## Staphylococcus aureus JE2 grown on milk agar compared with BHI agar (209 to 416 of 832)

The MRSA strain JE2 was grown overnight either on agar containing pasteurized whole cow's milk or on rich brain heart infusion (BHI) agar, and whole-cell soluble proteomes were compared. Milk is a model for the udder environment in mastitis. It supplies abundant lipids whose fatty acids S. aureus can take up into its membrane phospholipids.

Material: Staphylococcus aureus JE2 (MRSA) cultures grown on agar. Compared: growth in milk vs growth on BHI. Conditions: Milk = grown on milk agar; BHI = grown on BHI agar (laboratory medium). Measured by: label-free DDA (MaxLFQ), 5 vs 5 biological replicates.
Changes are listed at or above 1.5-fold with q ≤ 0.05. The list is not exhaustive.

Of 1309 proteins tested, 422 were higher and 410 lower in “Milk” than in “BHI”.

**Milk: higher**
isaA (Probable transglycosylase IsaA): 4.9×, 5/5 agree, q=6e-06; SAUSA300_2143 (DUF2273 domain-containing protein): 4.7×, 5/5 agree, q=0.003; mscL (Large-conductance mechanosensitive channel): 4.7×, 5/5 agree, q=0.0004; saeS (Histidine protein kinase SaeS): 4.5×, 5/5 agree, q=2e-06; pbp3 (Penicillin-binding protein 3): 4.5×, 5/5 agree, q=7e-06; SAUSA300_0320 (triacylglycerol lipase): 4.5×, 5/5 agree, q=3e-06; SAUSA300_1020 (Glycerophosphoryl diester phosphodiesterase family protein): 4.5×, 5/5 agree, q=8e-05; SAUSA300_0913 (Putative membrane protein): 4.4×, 5/5 agree, q=3e-05; aroA (3-phosphoshikimate 1-carboxyvinyltransferase): 4.3×, 5/5 agree, q=4e-06; SAUSA300_0952 (Aminotransferase): 4.3×, 5/5 agree, q=0.0002; opuCc (Glycine betaine/carnitine/choline ABC transporter): 4.3×, 5/5 agree, q=0.0002; SAUSA300_1976 (Probable succinyl-diaminopimelate desuccinylase): 4.3×, 5/5 agree, q=0.003; SAUSA300_0339 (Luciferase-like domain-containing protein): 4.3×, 5/5 agree, q=3e-06; murQ (N-acetylmuramic acid 6-phosphate etherase): 4.3×, 5/5 agree, q=0.0008; SAUSA300_0316 (ROK family protein): 4.2×, 5/5 agree, q=0.0002; lip (triacylglycerol lipase): 4.2×, 5/5 agree, q=2e-05; SAUSA300_2148 (Alpha/beta hydrolase): 4.1×, 5/5 agree, q=2e-05; murP (PTS system MurNAc-GlcNAc-specific EIIBC component): 4×, 5/5 agree, q=5e-07; SAUSA300_1720 (Mannosyl-glycoprotein endo-beta-N-acetylglucosamidase-like domain-containing protein): 4×, 5/5 agree, q=5e-07; purK (N5-carboxyaminoimidazole ribonucleotide synthase): 4×, 5/5 agree, q=0.0005; pbp4 (Penicillin-binding protein 4): 4×, 5/5 agree, q=2e-06; epiF (Lantibiotic epidermin immunity protein F): 4×, 5/5 agree, q=2e-07; SAUSA300_0419 (Uncharacterized lipoprotein SAUSA300_0419): 4×, 5/5 agree, q=3e-07; SAUSA300_1007 (Inositol monophosphatase family protein): 3.9×, 5/5 agree, q=2e-05; SAUSA300_0788 (Nitroreductase family protein): 3.9×, 5/5 agree, q=0.02; SAUSA300_2213 (AcrB/AcrD/AcrF family protein): 3.8×, 5/5 agree, q=4e-07; radA (DNA repair protein RadA): 3.7×, 5/5 agree, q=0.002.
agrA (Accessory gene regulator protein A): 3.7×, 5/5 agree, q=2e-06; SAUSA300_0129 (Diacetyl reductase [(S)-acetoin forming]): 3.7×, 5/5 agree, q=6e-07; addA (ATP-dependent helicase/nuclease subunit A): 3.7×, 5/5 agree, q=0.0002; SAUSA300_2326 (Transcription regulatory protein): 3.7×, 5/5 agree, q=0.003; SAUSA300_1962 (PhiPVL ORF39-like protein): 3.6×, 5/5 agree, q=2e-05; pxpA (5-oxoprolinase subunit A): 3.6×, 5/5 agree, q=0.01; SAUSA300_2159 (Aldo/keto reductase family protein): 3.6×, 5/5 agree, q=0.0002; SAUSA300_2271 (Phosphosugar-binding transcriptional regulator): 3.6×, 5/5 agree, q=0.0001; SAUSA300_0067 (Universal stress protein family): 3.5×, 5/5 agree, q=5e-06; mupG (6-phospho-N-acetylmuramidase): 3.5×, 5/5 agree, q=2e-06; SAUSA300_0834 (D-isomer specific 2-hydroxyacid dehydrogenase): 3.5×, 5/5 agree, q=2e-05; SAUSA300_0632 (Uncharacterized protein): 3.5×, 4/4 agree, q=0.0006; SAUSA300_0485 (Cell-division initiation protein): 3.4×, 5/5 agree, q=0.003; SAUSA300_0753 (Epimerase family protein SAUSA300_0753): 3.4×, 5/5 agree, q=2e-06; rocA (1-pyrroline-5-carboxylate dehydrogenase): 3.4×, 5/5 agree, q=1e-06; SAUSA300_2581 (Putative surface anchored protein): 3.4×, 5/5 agree, q=0.0003; SAUSA300_0439 (Cytosolic protein): 3.4×, 5/5 agree, q=0.002; SAUSA300_0198 (Sce7725 family protein): 3.4×, 5/5 agree, q=3e-05; glpP (Glycerol uptake operon antiterminator regulatory protein): 3.3×, 5/5 agree, q=0.0004; SAUSA300_0097 (DNA2/NAM7 helicase-like C-terminal domain-containing protein): 3.3×, 5/5 agree, q=0.0001; SAUSA300_1908 (Uncharacterized protein): 3.3×, 5/5 agree, q=1e-06; glpK (Glycerol kinase): 3.3×, 5/5 agree, q=2e-07; SAUSA300_2125 (Iron-sulfur cluster carrier protein): 3.3×, 5/5 agree, q=1e-06; SAUSA300_0628 (Glycerol-3-phosphate cytidylyltransferase): 3.2×, 5/5 agree, q=0.0001; rsbU (Sigma-B regulation protein): 3.2×, 5/5 agree, q=3e-05; SAUSA300_0668 (Uncharacterized protein): 3.2×, 5/5 agree, q=0.004; ltaS (Lipoteichoic acid synthase): 3.1×, 5/5 agree, q=0.0001.
SAUSA300_1986 (Nitroreductase family protein): 3.1×, 5/5 agree, q=0.0002; SAUSA300_2258 (Putative formate dehydrogenase SAUSA300_2258): 3.1×, 5/5 agree, q=5e-06; isaB (Immunodominant staphylococcal antigen B): 3.1×, 5/5 agree, q=0.001; clpB (Chaperone protein ClpB): 3.1×, 5/5 agree, q=2e-05; SAUSA300_2430 (Uncharacterized lipoprotein SAUSA300_2430): 3.1×, 5/5 agree, q=0.0001; SAUSA300_2138 (Siderophore biosynthesis protein): 3×, 5/5 agree, q=0.002; SAUSA300_1590 (GTP pyrophosphokinase): 3×, 5/5 agree, q=6e-06; SAUSA300_1216 (Cardiolipin synthase): 3×, 5/5 agree, q=0.0004; SAUSA300_1631 (Replication initiation and membrane attachment protein): 2.9×, 5/5 agree, q=0.03; mutS2 (Endonuclease MutS2): 2.9×, 5/5 agree, q=0.01; floA (Flotillin-like protein FloA): 2.9×, 5/5 agree, q=3e-06; dnaA (Chromosomal replication initiator protein DnaA): 2.9×, 5/5 agree, q=2e-05; tarJ (Ribulose-5-phosphate reductase): 2.9×, 5/5 agree, q=6e-06; addB (ATP-dependent helicase/deoxyribonuclease subunit B): 2.9×, 5/5 agree, q=0.003; SAUSA300_1560 (Uncharacterized protein): 2.9×, 5/5 agree, q=0.002; rpmG1 (Large ribosomal subunit protein bL33A): 2.9×, 4/5 agree, q=0.006; aldA2 (Aldehyde dehydrogenase): 2.9×, 5/5 agree, q=3e-06; SAUSA300_2101 (SAP domain protein): 2.9×, 5/5 agree, q=0.001; SAUSA300_0841 (Type II NADH:quinone oxidoreductase): 2.8×, 5/5 agree, q=2e-06; fmtC (Phosphatidylglycerol lysyltransferase): 2.8×, 5/5 agree, q=3e-05; SAUSA300_1884 (CamS sex pheromone cAM373): 2.8×, 5/5 agree, q=3e-06; der (GTPase Der): 2.8×, 5/5 agree, q=1e-06; truB (tRNA pseudouridine synthase B): 2.8×, 5/5 agree, q=8e-05; SAUSA300_0308 (Putative hemin transport system permease protein HrtB): 2.7×, 5/5 agree, q=0.0002; SAUSA300_2076 (Putative aldehyde dehydrogenase): 2.7×, 5/5 agree, q=3e-06; SAUSA300_2251 (Dehydrogenase family protein): 2.7×, 5/5 agree, q=3e-07; SAUSA300_0042 (Transcriptional regulator): 2.7×, 5/5 agree, q=3e-06.
sun (16S rRNA (cytosine(967)-C(5))-methyltransferase): 2.7×, 5/5 agree, q=9e-06; obg (GTPase Obg): 2.7×, 5/5 agree, q=4e-06; nrdR (Transcriptional repressor NrdR): 2.7×, 5/5 agree, q=0.0003; SAUSA300_2254 (Putative 2-hydroxyacid dehydrogenase SAUSA300_2254): 2.7×, 5/5 agree, q=3e-06; SAUSA300_0014 (Cyclic-di-AMP phosphodiesterase): 2.7×, 5/5 agree, q=5e-05; copB (Probable copper-transporting P-type ATPase B): 2.7×, 5/5 agree, q=0.0003; esxB (Type VII secretion system extracellular protein B): 2.6×, 4/4 agree, q=0.01; saeR (Response regulator SaeR): 2.6×, 5/5 agree, q=3e-05; SAUSA300_1004 (Uncharacterized protein): 2.6×, 5/5 agree, q=0.0004; SAUSA300_1898 (Pectate lyase superfamily protein domain-containing protein): 2.6×, 5/5 agree, q=9e-05; lacE (PTS system lactose-specific EIICB component): 2.6×, 5/5 agree, q=0.003; aldA (Putative aldehyde dehydrogenase AldA): 2.6×, 5/5 agree, q=2e-06; SAUSA300_0247 (Putative teichoic acid biosynthesis protein B): 2.6×, 5/5 agree, q=3e-06; SAUSA300_1006 (UPF0637 protein SAUSA300_1006): 2.6×, 5/5 agree, q=5e-06; SAUSA300_1685 (UPF0478 protein SAUSA300_1685): 2.6×, 5/5 agree, q=4e-05; SAUSA300_0512 (PIN domain protein): 2.6×, 5/5 agree, q=2e-05; SAUSA300_1692 (PepSY domain-containing protein): 2.6×, 5/5 agree, q=0.008; arlR (Response regulator ArlR): 2.5×, 5/5 agree, q=2e-05; pbp2 (peptidoglycan glycosyltransferase): 2.5×, 5/5 agree, q=5e-06; SAUSA300_0769 (Putative lipoprotein): 2.5×, 5/5 agree, q=4e-05; gcvT (Aminomethyltransferase): 2.5×, 5/5 agree, q=2e-06; lyrA (Lysostaphin resistance protein A): 2.5×, 5/5 agree, q=0.0003; priA (Primosomal protein N): 2.5×, 5/5 agree, q=9e-05.

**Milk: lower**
SAUSA300_0857 (Putative peptidyl-prolyl cis-trans isomerase): 8.5×, 5/5 agree, q=1e-08; SAUSA300_2042 (HMA domain-containing protein): 8.5×, 5/5 agree, q=5e-06; SAUSA300_1853 (Transcriptional regulator): 8.4×, 5/5 agree, q=6e-05; SAUSA300_1180 (Phage protein): 8.4×, 5/5 agree, q=2e-05; rpsF (Small ribosomal subunit protein bS6): 8.3×, 5/5 agree, q=3e-07; pgi (Glucose-6-phosphate isomerase): 8.3×, 5/5 agree, q=4e-08; tpiA (Triosephosphate isomerase): 8.2×, 5/5 agree, q=4e-08; SAUSA300_2102 (Haloacid dehalogenase-like hydrolase): 8.2×, 5/5 agree, q=3e-06; rplI (Large ribosomal subunit protein bL9): 8.2×, 5/5 agree, q=3e-05; greA (Transcription elongation factor GreA): 7.5×, 5/5 agree, q=8e-07; ldh1 (L-lactate dehydrogenase 1): 7.5×, 5/5 agree, q=6e-07; rpmB (Large ribosomal subunit protein bL28): 7.4×, 3/3 agree, q=0.05; psmA1/psmA2 (Phenol-soluble modulin alpha 1 peptide): 7.4×, 5/5 agree, q=2e-05; pyrC (Dihydroorotase): 7.3×, 5/5 agree, q=4e-08; perR (Peroxide-responsive repressor PerR): 7.2×, 5/5 agree, q=6e-06; SAUSA300_0790 (Putative arsenate reductase): 7.1×, 5/5 agree, q=4e-06; sodM (Superoxide dismutase [Mn/Fe] 2): 7.1×, 5/5 agree, q=5e-06; sdrE (Serine-aspartate repeat-containing protein E): 7.1×, 5/5 agree, q=0.0004; SAUSA300_1574 (UPF0297 protein SAUSA300_1574): 7×, 5/5 agree, q=2e-06; SAUSA300_0816 (UPF0337 protein SAUSA300_0816): 7×, 5/5 agree, q=4e-05; adk (Adenylate kinase): 6.9×, 5/5 agree, q=1e-07; rplX (Large ribosomal subunit protein uL24): 6.8×, 5/5 agree, q=4e-06; rpsO (Small ribosomal subunit protein uS15): 6.8×, 5/5 agree, q=9e-06.
SAUSA300_0172 (Uncharacterized protein): 6.7×, 5/5 agree, q=0.001; SAUSA300_0725 (Bacillithiol system redox-active protein YtxJ): 6.7×, 5/5 agree, q=7e-06; moaD (Molybdopterin synthase sulfur carrier subunit): 6.7×, 5/5 agree, q=7e-06; SAUSA300_0789 (Putative thioredoxin): 6.6×, 5/5 agree, q=3e-06; argF (Ornithine carbamoyltransferase): 6.6×, 5/5 agree, q=1e-05; SAUSA300_0331 (Uncharacterized protein): 6.6×, 5/5 agree, q=1e-05; rplQ (Large ribosomal subunit protein bL17): 6.5×, 5/5 agree, q=4e-08; valS (Valine--tRNA ligase): 6.3×, 5/5 agree, q=1e-06; rpmF (Large ribosomal subunit protein bL32): 6.3×, 5/5 agree, q=0.0009; rplL (Large ribosomal subunit protein bL12): 6.2×, 5/5 agree, q=2e-07; SAUSA300_1323 (Scaffold protein Nfu/NifU N-terminal domain-containing protein): 6.2×, 5/5 agree, q=8e-06; accB (Biotin carboxyl carrier protein of acetyl-CoA carboxylase): 6.2×, 5/5 agree, q=9e-05; SAUSA300_1797 (Uncharacterized protein): 6.2×, 5/5 agree, q=4e-08; eno (Enolase): 6×, 5/5 agree, q=3e-07; SAUSA300_0997 (UPF0223 protein SAUSA300_0997): 6×, 2/2 agree, q=0.001; traP (Signal transduction protein TRAP): 5.9×, 5/5 agree, q=9e-07; SAUSA300_1891 (NETI motif-containing protein): 5.9×, 4/4 agree, q=0.002; rplK (Large ribosomal subunit protein uL11): 5.8×, 5/5 agree, q=4e-07; rpmD (Large ribosomal subunit protein uL30): 5.8×, 5/5 agree, q=1e-05; SAUSA300_2492 (Acetyltransferase): 5.7×, 4/4 agree, q=9e-06; SAUSA300_0985 (Glutaredoxin domain-containing protein): 5.7×, 5/5 agree, q=6e-05; isdI (Heme oxygenase (staphylobilin-producing) 2): 5.7×, 5/5 agree, q=0.0004; acpP (Acyl carrier protein): 5.5×, 5/5 agree, q=6e-06.
SAUSA300_0883 (Putative surface protein): 5.5×, 5/5 agree, q=1e-05; fabZ (3-hydroxyacyl-[acyl-carrier-protein] dehydratase FabZ): 5.4×, 5/5 agree, q=5e-05; rplO (Large ribosomal subunit protein uL15): 5.2×, 5/5 agree, q=8e-06; pta (Phosphate acetyltransferase): 5.2×, 5/5 agree, q=1e-07; rplT (Large ribosomal subunit protein bL20): 5.2×, 5/5 agree, q=5e-05; lpdA (Dihydrolipoyl dehydrogenase): 5.1×, 5/5 agree, q=4e-08; SAUSA300_0474 (Putative endoribonuclease L-PSP): 5.1×, 5/5 agree, q=0.0004; isdH (Iron-regulated surface determinant protein H): 5.1×, 4/4 agree, q=6e-05; pdxS (Pyridoxal 5'-phosphate synthase subunit PdxS): 5.1×, 5/5 agree, q=1e-07; crr (PTS system glucose-specific EIIA component): 5.1×, 5/5 agree, q=2e-07; rpmA (Large ribosomal subunit protein bL27): 5×, 5/5 agree, q=0.002; SAUSA300_0420 (Cytosolic protein): 5×, 2/2 agree, q=0.0005; SAUSA300_1861 (UPF0435 protein SAUSA300_1861): 4.9×, 5/5 agree, q=6e-05; fabD (Malonyl CoA-acyl carrier protein transacylase): 4.9×, 5/5 agree, q=7e-08; SAUSA300_0383 (DNA-binding protein): 4.9×, 5/5 agree, q=2e-07; prsA (Foldase protein PrsA): 4.8×, 5/5 agree, q=1e-06; fba (Fructose-bisphosphate aldolase): 4.8×, 5/5 agree, q=1e-06; SAUSA300_2401 (Putative mRNA interferase YoeB): 4.8×, 4/4 agree, q=0.0003; ptsH (Phosphocarrier protein HPr): 4.8×, 5/5 agree, q=1e-05; chdC (Coproheme decarboxylase): 4.8×, 5/5 agree, q=3e-06; def (Peptide deformylase): 4.8×, 5/5 agree, q=3e-07; SAUSA300_2164 (Uncharacterized protein): 4.8×, 5/5 agree, q=2e-05; tig (Trigger factor): 4.7×, 5/5 agree, q=6e-08.
rpoY (DNA-directed RNA polymerase subunit epsilon): 4.7×, 5/5 agree, q=3e-05; SAUSA300_0655 (Probable transcriptional regulatory protein SAUSA300_0655): 4.7×, 5/5 agree, q=2e-07; SAUSA300_1548 (ComE operon protein 2): 4.6×, 5/5 agree, q=2e-05; sspB (Cysteine protease): 4.6×, 5/5 agree, q=0.0001; SAUSA300_1582 (UPF0337 protein SAUSA300_1582): 4.6×, 5/5 agree, q=3e-05; SAUSA300_1052 (Fibrinogen-binding protein): 4.5×, 2/2 agree, q=0.004; grpE (Protein GrpE): 4.5×, 5/5 agree, q=1e-06; SAUSA300_1058 (Alpha-hemolysin): 4.5×, 5/5 agree, q=4e-05; SAUSA300_0070 (Putative lysophospholipase): 4.5×, 5/5 agree, q=3e-05; SAUSA300_0355 (Probable acetyl-CoA acyltransferase): 4.4×, 5/5 agree, q=1e-06; SAUSA300_0553 (DUF1806 family protein): 4.4×, 5/5 agree, q=3e-05; SAUSA300_2460 (Acetyltransferase family protein): 4.4×, 5/5 agree, q=1e-05; hutU (Urocanate hydratase): 4.3×, 5/5 agree, q=2e-07; cysK (Cysteine synthase): 4.3×, 5/5 agree, q=7e-08; SAUSA300_0349 (DUF1398 domain-containing protein): 4.3×, 5/5 agree, q=2e-05; hemB (Delta-aminolevulinic acid dehydratase): 4.2×, 5/5 agree, q=0.0001; hslO (33 kDa chaperonin): 4.2×, 5/5 agree, q=7e-07; gpsB (Cell cycle protein GpsB): 4.2×, 5/5 agree, q=1e-05; SAUSA300_1463 (Bacilliredoxin SAUSA300_1463): 4.2×, 5/5 agree, q=2e-05; rplM (Large ribosomal subunit protein uL13): 4.2×, 5/5 agree, q=4e-08; gltX (Glutamate--tRNA ligase): 4.2×, 5/5 agree, q=2e-05; SAUSA300_1506 (Thiamine-binding protein domain-containing protein): 4.2×, 5/5 agree, q=2e-06; rpsI (Small ribosomal subunit protein uS9): 4.2×, 5/5 agree, q=2e-05.
infA (Translation initiation factor IF-1): 4.2×, 5/5 agree, q=0.0004; rsfS (Ribosomal silencing factor RsfS): 4.2×, 5/5 agree, q=2e-06; trxA (Thioredoxin): 4.1×, 5/5 agree, q=6e-06; rpsP (Small ribosomal subunit protein bS16): 4.1×, 5/5 agree, q=0.0001; hutH (Histidine ammonia-lyase): 4.1×, 2/2 agree, q=0.01; sepF (Cell division protein SepF): 4×, 3/3 agree, q=9e-06; SAUSA300_1258 (Tautomerase): 4×, 5/5 agree, q=8e-05; SAUSA300_1505 (Metallo-beta-lactamase domain-containing protein): 4×, 2/2 agree, q=0.0008; msrB (Peptide methionine sulfoxide reductase MsrB): 3.9×, 5/5 agree, q=3e-05; dltC (D-alanyl carrier protein): 3.9×, 5/5 agree, q=0.0001; pflB (Formate acetyltransferase): 3.9×, 5/5 agree, q=3e-07; rplY (Large ribosomal subunit protein bL25): 3.9×, 5/5 agree, q=3e-07.